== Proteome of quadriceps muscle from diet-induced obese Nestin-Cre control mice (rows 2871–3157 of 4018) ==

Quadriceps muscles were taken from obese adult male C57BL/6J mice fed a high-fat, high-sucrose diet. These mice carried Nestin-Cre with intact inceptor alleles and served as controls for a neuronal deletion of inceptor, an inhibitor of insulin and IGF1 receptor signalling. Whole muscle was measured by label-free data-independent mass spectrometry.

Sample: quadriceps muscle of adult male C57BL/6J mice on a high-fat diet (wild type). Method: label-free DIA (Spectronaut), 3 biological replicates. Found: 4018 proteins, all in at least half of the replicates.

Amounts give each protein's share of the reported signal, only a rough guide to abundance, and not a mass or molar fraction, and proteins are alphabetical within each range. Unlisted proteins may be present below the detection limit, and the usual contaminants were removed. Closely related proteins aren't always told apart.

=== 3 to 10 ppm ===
{"gene": "Aacs", "accession": "Q9D2R0"}
{"gene": "Aasdhppt", "accession": "Q9CQF6"}
{"gene": "Abcb10", "accession": "Q9JI39"}
{"gene": "Abcb11", "accession": "Q9QY30"}
{"gene": "Abcb6", "accession": "Q9DC29"}
{"gene": "Abcc2", "accession": "Q8VI47"}
{"gene": "Abcf3", "accession": "Q8K268"}
{"gene": "Abracl", "accession": "Q4KML4"}
{"gene": "Ache", "accession": "P21836"}
{"gene": "Acin1", "accession": "Q9JIX8"}
{"gene": "Acly", "accession": "Q3V117"}
{"gene": "Actr10", "accession": "Q9QZB7"}
{"gene": "Ado", "accession": "Q6PDY2"}
{"gene": "Ago2", "accession": "Q8CJG0"}
{"gene": "Agtpbp1", "accession": "Q641K1"}
{"gene": "Ahsa1", "accession": "Q8BK64"}
{"gene": "Alg13", "accession": "Q9D8C3"}
{"gene": "Apex1", "accession": "P28352"}
{"gene": "Aprt", "accession": "P08030"}
{"gene": "Aqp4", "accession": "P55088"}
{"gene": "Arhgef6", "accession": "A2AFJ8"}
{"gene": "Arid1b", "accession": "E9Q4N7"}
{"gene": "Arih2", "accession": "Q9Z1K6"}
{"gene": "Atg12", "accession": "Q9CQY1"}
{"gene": "Atp6v1b2", "accession": "P62814"}
{"gene": "Bfar", "accession": "Q8R079"}
{"gene": "Bloc1s4", "accession": "Q8VED2"}
{"gene": "Bod1l", "accession": "E9Q6J5"}
{"gene": "Bst2", "accession": "Q8R2Q8"}
{"gene": "C6", "accession": "E9Q6D8"}
{"gene": "Capn7", "accession": "Q9R1S8"}
{"gene": "Cdc42bpa", "accession": "Q3UU96"}
{"gene": "Cep170", "accession": "Q6A065"}
{"gene": "Cfap36", "accession": "Q8C6E0"}
{"gene": "Cherp", "accession": "Q8CGZ0"}
{"gene": "Ciao3", "accession": "Q7TMW6"}
{"gene": "Clta", "accession": "O08585"}
{"gene": "Cntfr", "accession": "O88507"}
{"gene": "Coro7", "accession": "Q9D2V7"}
{"gene": "Ctcf", "accession": "Q61164"}
{"gene": "Ctnnbl1", "accession": "Q9CWL8"}
{"gene": "Ctsc", "accession": "P97821"}
{"gene": "Dab2", "accession": "P98078"}
{"gene": "Ddah2", "accession": "Q99LD8"}
{"gene": "Decr2", "accession": "Q9WV68"}
{"gene": "Dennd4c", "accession": "A6H8H2"}
{"gene": "Dgke", "accession": "Q9R1C6"}
{"gene": "Dhrs11", "accession": "Q3U0B3"}
{"gene": "Dhrsx", "accession": "Q8VBZ0"}
{"gene": "Dhx15", "accession": "O35286"}
{"gene": "Dis3", "accession": "Q9CSH3"}
{"gene": "Dnajc2", "accession": "P54103"}
{"gene": "Dpp7", "accession": "Q9ET22"}
{"gene": "Dstn", "accession": "Q9R0P5"}
{"gene": "Eif2d", "accession": "Q61211"}
{"gene": "Eif4g3", "accession": "A0A0N4SVL0"}
{"gene": "Emd", "accession": "O08579"}
{"gene": "Engase", "accession": "Q8BX80"}
{"gene": "Eogt", "accession": "Q8BYW9"}
{"gene": "Erbin", "accession": "Q80TH2"}
{"gene": "Exoc1", "accession": "Q8R3S6"}
{"gene": "Ezr", "accession": "P26040"}
{"gene": "F13b", "accession": "Q07968"}
{"gene": "Fabp5", "accession": "Q05816"}
{"gene": "Fam120c", "accession": "Q8C3F2"}
{"gene": "Fam241b", "accession": "Q9D882"}
{"gene": "Flot2", "accession": "Q60634"}
{"gene": "Frg1", "accession": "P97376"}
{"gene": "Fto", "accession": "Q8BGW1"}
{"gene": "Fut8", "accession": "Q9WTS2"}
{"gene": "Gaa", "accession": "P70699"}
{"gene": "Galm", "accession": "Q8K157"}
{"gene": "Gne", "accession": "Q91WG8"}
{"gene": "Golga2", "accession": "Q921M4"}
{"gene": "Golga3", "accession": "P55937"}
{"gene": "Gpld1", "accession": "Q8VCU2"}
{"gene": "Grcc10", "accession": "O35127"}
{"gene": "Grn", "accession": "P28798"}
{"gene": "Gstt2", "accession": "Q61133"}
{"gene": "Hpcal1", "accession": "P62748"}
{"gene": "Iqsec1", "accession": "Q8R0S2"}
{"gene": "Itgb1", "accession": "P09055"}
{"gene": "Lgals3bp", "accession": "Q07797"}
{"gene": "Llgl2", "accession": "Q3TJ91"}
{"gene": "Lmtk2", "accession": "Q3TYD6"}
{"gene": "Lrba", "accession": "E9Q3Y4"}
{"gene": "Mad1l1", "accession": "Q9WTX8"}
{"gene": "Magoh/Magohb", "accession": "P61327"}
{"gene": "Man1a1", "accession": "P45700"}
{"gene": "Man2a2", "accession": "Q8BRK9"}
{"gene": "Map1b", "accession": "P14873"}
{"gene": "Mark2", "accession": "Q05512"}
{"gene": "Mark3", "accession": "Q03141"}
{"gene": "Mcrip2", "accession": "Q9CQB2"}
{"gene": "Mfsd10", "accession": "Q9D2V8"}
{"gene": "Mrpl18", "accession": "Q9CQL5"}
{"gene": "Mrps30", "accession": "Q9D0G0"}
{"gene": "Mtmr6", "accession": "Q8VE11"}
{"gene": "Mvk", "accession": "Q9R008"}
{"gene": "Myh7", "accession": "Q91Z83"}
{"gene": "Mylk", "accession": "Q6PDN3"}
{"gene": "Nat10", "accession": "Q8K224"}
{"gene": "Ndrg1", "accession": "Q62433"}
{"gene": "Ndufaf2", "accession": "Q59J78"}
{"gene": "Nefh", "accession": "P19246"}
{"gene": "Nfix", "accession": "P70257"}
{"gene": "Nme3", "accession": "Q9WV85"}
{"gene": "Nucb1", "accession": "Q02819"}
{"gene": "Nup88", "accession": "Q8CEC0"}
{"gene": "Oma1", "accession": "Q9D8H7"}
{"gene": "Paip1", "accession": "F6Y616"}
{"gene": "Palmd", "accession": "Q9JHU2"}
{"gene": "Parvb", "accession": "Q9ES46"}
{"gene": "Pfas", "accession": "Q5SUR0"}
{"gene": "Pfkl", "accession": "P12382"}
{"gene": "Pkia", "accession": "P63248"}
{"gene": "Pls3", "accession": "Q99K51"}
{"gene": "Pmm2", "accession": "Q9Z2M7"}
{"gene": "Pnn", "accession": "O35691"}
{"gene": "Pnpla8", "accession": "Q8K1N1"}
{"gene": "Poldip3", "accession": "Q8BG81"}
{"gene": "Postn", "accession": "Q62009"}
{"gene": "Ppfia1", "accession": "B2RXQ2"}
{"gene": "Ppp6c", "accession": "Q9CQR6"}
{"gene": "Psme3", "accession": "P61290"}
{"gene": "Ptdss2", "accession": "Q9Z1X2"}
{"gene": "Ptgfrn", "accession": "Q9WV91"}
{"gene": "Pygb", "accession": "Q8CI94"}
{"gene": "Rabgap1", "accession": "A2AWA9"}
{"gene": "Ralgapa1", "accession": "Q6GYP7"}
{"gene": "Ranbp10", "accession": "Q6VN19"}
{"gene": "Ranbp2", "accession": "Q9ERU9"}
{"gene": "Rbm22", "accession": "Q8BHS3"}
{"gene": "Rictor", "accession": "Q6QI06"}
{"gene": "Rnf181", "accession": "Q9CY62"}
{"gene": "Rpap3", "accession": "Q9D706"}
{"gene": "Rprd1b", "accession": "Q9CSU0"}
{"gene": "S100a9", "accession": "P31725"}
{"gene": "S1pr1", "accession": "O08530"}
{"gene": "Sars2", "accession": "Q9JJL8"}
{"gene": "Sdhaf2", "accession": "Q8C6I2"}
{"gene": "Sec24b", "accession": "Q80ZX0"}
{"gene": "Selenop", "accession": "P70274"}
{"gene": "Sf3a2", "accession": "G3UVU2"}
{"gene": "Shank3", "accession": "Q4ACU6"}
{"gene": "Skic2", "accession": "Q6NZR5"}
{"gene": "Smarcc2", "accession": "Q6PDG5"}
{"gene": "Smc1a", "accession": "Q9CU62"}
{"gene": "Snupn", "accession": "Q80W37"}
{"gene": "Stau1", "accession": "Q9Z108"}
{"gene": "Stoml2", "accession": "Q99JB2"}
{"gene": "Strn4", "accession": "P58404"}
{"gene": "Swap70", "accession": "Q6A028"}
{"gene": "Tars2", "accession": "Q3UQ84"}
{"gene": "Tbc1d8b", "accession": "A3KGB4"}
{"gene": "Tbc1d9b", "accession": "Q5SVR0"}
{"gene": "Tecpr1", "accession": "Q80VP0"}
{"gene": "Timm13", "accession": "P62075"}
{"gene": "Tmem254", "accession": "P0DN89"}
{"gene": "Tmem259", "accession": "Q8CIV2"}
{"gene": "Tnpo3", "accession": "Q6P2B1"}
{"gene": "Trappc2", "accession": "Q9CQP2"}
{"gene": "Trim25", "accession": "Q61510"}
{"gene": "Trim26", "accession": "Q99PN3"}
{"gene": "Trim28", "accession": "Q62318"}
{"gene": "Trip11", "accession": "E9Q512"}
{"gene": "Tsc22d3", "accession": "Q9Z2S7"}
{"gene": "Tubgcp3", "accession": "P58854"}
{"gene": "Twf1", "accession": "Q91YR1"}
{"gene": "Uap1", "accession": "Q91YN5"}
{"gene": "Uba2", "accession": "Q9Z1F9"}
{"gene": "Ubac2", "accession": "Q8R1K1"}
{"gene": "Ubl5", "accession": "Q9EPV8"}
{"gene": "Uhrf1bp1", "accession": "B2KF50"}
{"gene": "Vezt", "accession": "Q3ZK22"}
{"gene": "Vldlr", "accession": "P98156"}
{"gene": "Vps11", "accession": "Q91W86"}
{"gene": "Vps41", "accession": "Q5KU39"}
{"gene": "Wwp2", "accession": "Q9DBH0"}
{"gene": "Yars2", "accession": "Q8BYL4"}

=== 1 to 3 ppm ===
{"gene name": "Abca6", "accession": "Q8K441"}
{"gene name": "Abca8b", "accession": "Q8K440"}
{"gene name": "Acap2", "accession": "Q6ZQK5"}
{"gene name": "Acbd3", "accession": "Q8BMP6"}
{"gene name": "Acot7", "accession": "Q91V12"}
{"gene name": "Acsl4", "accession": "Q9QUJ7"}
{"gene name": "Amacr", "accession": "O09174"}
{"gene name": "Arfgef2", "accession": "A2A5R2"}
{"gene name": "Ascc1", "accession": "Q9D8Z1"}
{"gene name": "Atp1a3", "accession": "Q6PIC6"}
{"gene name": "Brap", "accession": "Q99MP8"}
{"gene name": "C4b", "accession": "P01029"}
{"gene name": "Calb2", "accession": "Q08331"}
{"gene name": "Cald1", "accession": "E9QA16"}
{"gene name": "Cand1", "accession": "Q6ZQ38"}
{"gene name": "Cd81", "accession": "P35762"}
{"gene name": "Cds2", "accession": "Q99L43"}
{"gene name": "Cfh", "accession": "P06909"}
{"gene name": "Chordc1", "accession": "Q9D1P4"}
{"gene name": "Ciapin1", "accession": "Q8WTY4"}
{"gene name": "Cnst", "accession": "Q8CBC4"}
{"gene name": "Commd1", "accession": "Q8K4M5"}
{"gene name": "Copg2", "accession": "Q9QXK3"}
{"gene name": "Cpe", "accession": "Q00493"}
{"gene name": "Cutc", "accession": "Q9D8X1"}
{"gene name": "Cystm1", "accession": "Q8K353"}
{"gene name": "Dcaf1", "accession": "Q80TR8"}
{"gene name": "Ddx39a", "accession": "D6RHT5"}
{"gene name": "Dhx30", "accession": "Q99PU8"}
{"gene name": "Dip2c", "accession": "B2RQ71"}
{"gene name": "Dnajb11", "accession": "Q99KV1"}
{"gene name": "Dnajc13", "accession": "D4AFX7"}
{"gene name": "Dynlrb1", "accession": "P62627"}
{"gene name": "Dyrk1a", "accession": "Q61214"}
{"gene name": "Enoph1", "accession": "Q8BGB7"}
{"gene name": "Epb42", "accession": "P49222"}
{"gene name": "Exoc5", "accession": "Q3TPX4"}
{"gene name": "Faah", "accession": "O08914"}
{"gene name": "Fbln2", "accession": "P37889"}
{"gene name": "Fry", "accession": "E9Q8I9"}
{"gene name": "Fubp1", "accession": "A0A0G2JGW9"}
{"gene name": "Gclm", "accession": "O09172"}
{"gene name": "Gimap8", "accession": "Q75N62"}
{"gene name": "Gnl2", "accession": "Q99LH1"}
{"gene name": "Gusb", "accession": "P12265"}
{"gene name": "Inhca", "accession": "Q9DBD0"}
{"gene name": "Kdm1a", "accession": "Q6ZQ88"}
{"gene name": "Kif3b", "accession": "Q61771"}
{"gene name": "Lamtor3", "accession": "O88653"}
{"gene name": "Ltn1", "accession": "Q6A009"}
{"gene name": "Lyplal1", "accession": "Q3UFF7"}
{"gene name": "Mast4", "accession": "Q811L6"}
{"gene name": "MGI:1916405", "accession": "Q8C5K5"}
{"gene name": "Mia3", "accession": "Q8BI84"}
{"gene name": "Mospd2", "accession": "Q9CWP6"}
{"gene name": "Mrps12", "accession": "O35680"}
{"gene name": "Mttp", "accession": "O08601"}
{"gene name": "Nap1l4", "accession": "Q78ZA7"}
{"gene name": "Nbea", "accession": "Q9EPN1"}
{"gene name": "Nt5m", "accession": "Q8VCE6"}
{"gene name": "Nucb2", "accession": "P81117"}
{"gene name": "Nudt12", "accession": "Q9DCN1"}
{"gene name": "Nup210", "accession": "Q9QY81"}
{"gene name": "Papln", "accession": "Q9EPX2"}
{"gene name": "Parl", "accession": "Q5XJY4"}
{"gene name": "Pdcd10", "accession": "Q8VE70"}
{"gene name": "Pgm2", "accession": "Q7TSV4"}
{"gene name": "Phactr4", "accession": "Q501J7"}
{"gene name": "Plrg1", "accession": "Q922V4"}
{"gene name": "Ppp1r12a", "accession": "Q9DBR7"}
{"gene name": "Prdx4", "accession": "O08807"}
{"gene name": "Prpf6", "accession": "Q91YR7"}
{"gene name": "Psmb10", "accession": "O35955"}
{"gene name": "Ptbp1", "accession": "P17225"}
{"gene name": "Ptma", "accession": "P26350"}
{"gene name": "Ptrh2", "accession": "Q8R2Y8"}
{"gene name": "Qrsl1", "accession": "Q9CZN8"}
{"gene name": "Rdh10", "accession": "Q8VCH7"}
{"gene name": "Rhog", "accession": "P84096"}
{"gene name": "Rmdn1", "accession": "Q9DCV4"}
{"gene name": "Rpap1", "accession": "Q80TE0"}
{"gene name": "Rps6ka5", "accession": "Q8C050"}
{"gene name": "Rras2", "accession": "P62071"}
{"gene name": "Scamp2", "accession": "Q9ERN0"}
{"gene name": "Scfd2", "accession": "Q8BTY8"}
{"gene name": "Sec13", "accession": "Q9D1M0"}
{"gene name": "Septin9", "accession": "Q80UG5"}
{"gene name": "Sipa1l1", "accession": "Q8C0T5"}
{"gene name": "Smarcd3", "accession": "Q6P9Z1"}
{"gene name": "Srsf5", "accession": "O35326"}
{"gene name": "Stx1b", "accession": "P61264"}
{"gene name": "Sumf1", "accession": "Q8R0F3"}
{"gene name": "Surf1", "accession": "P09925"}
{"gene name": "Taok1", "accession": "Q5F2E8"}
{"gene name": "Tbc1d13", "accession": "Q8R3D1"}
{"gene name": "Tbc1d22a", "accession": "Q8R5A6"}
{"gene name": "Thnsl1", "accession": "Q8BH55"}
{"gene name": "Timmdc1", "accession": "Q8BUY5"}
{"gene name": "Top3b", "accession": "Q9Z321"}
{"gene name": "Trim3", "accession": "Q9R1R2"}
{"gene name": "Trnt1", "accession": "Q8K1J6"}
{"gene name": "Uba6", "accession": "Q8C7R4"}
{"gene name": "Ubap2l", "accession": "Q80X50"}
{"gene name": "Usp39", "accession": "Q3TIX9"}
{"gene name": "Xpnpep3", "accession": "B7ZMP1"}
{"gene name": "Xrn1", "accession": "A0A087WQN7"}
{"gene name": "Zbtb20", "accession": "Q8K0L9"}